mif, Macrophage migration inhibitory factor in Canis lupus

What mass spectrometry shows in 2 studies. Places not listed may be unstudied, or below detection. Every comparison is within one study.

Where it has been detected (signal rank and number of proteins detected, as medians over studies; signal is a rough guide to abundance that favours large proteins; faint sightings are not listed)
* endothelial colony-forming cells: no. 70 of 7200 (1 study)
* cerebrospinal fluid: no. 200 of 1000 (1 study)

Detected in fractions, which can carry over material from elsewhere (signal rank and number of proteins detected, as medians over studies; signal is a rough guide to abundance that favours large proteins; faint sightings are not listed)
* cerebrospinal fluid, depleted of abundant proteins: no. 120 of 1100 (1 study)
* cerebrospinal fluid, extracellular vesicles: no. 220 of 1300 (1 study)